# PI 18:1_20:4;O

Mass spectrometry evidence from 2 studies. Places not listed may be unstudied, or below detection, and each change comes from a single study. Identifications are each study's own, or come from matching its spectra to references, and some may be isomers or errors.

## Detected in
- MDA-MB-231 cells (Homo sapiens)  1 study

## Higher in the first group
- human MDA-MB-231 breast cancer cells; 10 µM RSL3 vs DMSO, 2 h: 2-fold (n=6)
- human MDA-MB-231 breast cancer cells; 1 µM RSL3 vs DMSO, 2 h, in control shRNA cells: 2.2-fold (n=3)
- human MDA-MB-231 breast cancer cells; 10 µM RSL3 vs DMSO, 2 h, in control shRNA cells: 2.3-fold (n=3)
- human MDA-MB-231 breast cancer cells; 1 µM RSL3 (2 h) vs DMSO: 3.4-fold (n=6)
- human MDA-MB-231 breast cancer cells; 1 µM compound 1 (2 h) vs DMSO: 8.4-fold (n=3)
- human MDA-MB-231 breast cancer cells; 3 µM compound 1 (2 h) vs DMSO: 13-fold (n=3)
- human MDA-MB-231 breast cancer cells; 10 µM compound 1 (2 h) vs DMSO: 18-fold (n=3); this study has 3 more such comparisons

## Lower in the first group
- human MDA-MB-231 breast cancer cells; Zeb1 knockdown vs control shRNA, DMSO, 2 h: 2.6-fold (n=3)
- human MDA-MB-231 breast cancer cells; Zeb1 knockdown vs control shRNA, 1 µM RSL3, 2 h: 7.2-fold (n=3)
- human MDA-MB-231 breast cancer cells; RSL3 plus ferrostatin-1 vs RSL3 alone, 1 µM RSL3 for 2 h: 3.6-fold (n=3)